**aroP1 Aromatic amino acid transport protein AroP, Pseudomonas aeruginosa**

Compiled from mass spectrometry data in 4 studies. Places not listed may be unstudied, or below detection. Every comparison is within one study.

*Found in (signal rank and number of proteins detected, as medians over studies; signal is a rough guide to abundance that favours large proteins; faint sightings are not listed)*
• cultured cells (Pseudomonas aeruginosa with Pseudomonas phage WCHPA-P1)	no. 2400 of 3400 (1 study)

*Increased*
• oxaborole-resistant mutant 10 vs wild type, in Pseudomonas aeruginosa cultured in LB medium to early stationary phase: 2.3× (n=4)
• oxaborole-resistant mutant 11 vs wild type, in Pseudomonas aeruginosa cultured in LB medium to early stationary phase: 2.3× (n=4)
• nutrient-replete growth vs 48 h nitrogen starvation, in Pseudomonas aeruginosa UCBPP-PA14 cells in MOPS minimal medium: 5.9× (n=4)

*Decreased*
• 10 µM D3 vs DMSO, in Pseudomonas aeruginosa PAO1 cells: 1.8× (n=4)